ydjF Uncharacterized HTH-type transcriptional regulator YdjF, Escherichia coli [P77721]

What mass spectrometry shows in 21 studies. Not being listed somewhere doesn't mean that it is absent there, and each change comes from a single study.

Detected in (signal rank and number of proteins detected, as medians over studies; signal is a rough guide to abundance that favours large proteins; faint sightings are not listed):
- cultured cells (Escherichia coli with Escherichia virus T7) — #1100 of 2700 (1 study)
- cultured cells — #1300 of 2200 (16 studies, middle half 1100 to 1600)
- biofilm — #1500 of 2400 (1 study)

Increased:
- periplasmic hGH production (Hbp signal peptide) vs empty vector, in Escherichia coli W3110 Δrha cells carrying a rhamnose-inducible expression vector, grown in LB: quantified only in Hbp-hGH (n=3)
- nitroxoline-resistant mutant M10 vs wild type, in Escherichia coli ATCC 25922 grown to early stationary phase in Mueller-Hinton broth: 1.9× (n=4)
- corramycin (0.125x MIC) vs DMSO, in Escherichia coli ATCC 25922 cells grown in LB to early stationary phase: 1.5× (n=4)
- glucose plus casamino acids vs glucose only, strain LY177, in Escherichia coli cells grown in M9 minimal medium: quantified only in LY177 CAA (n=3)

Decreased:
- mnmA deletion vs wild type, in Escherichia coli BW25113 cells grown anaerobically in LB with nitrate: 1.6× (n=3)

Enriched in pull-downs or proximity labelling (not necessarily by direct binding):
- RpoC-3xFLAG pull-down vs no-FLAG control pull-down, in anti-FLAG pull-downs from formaldehyde-crosslinked Escherichia coli MG1655 cultures: 7.4× (n=3)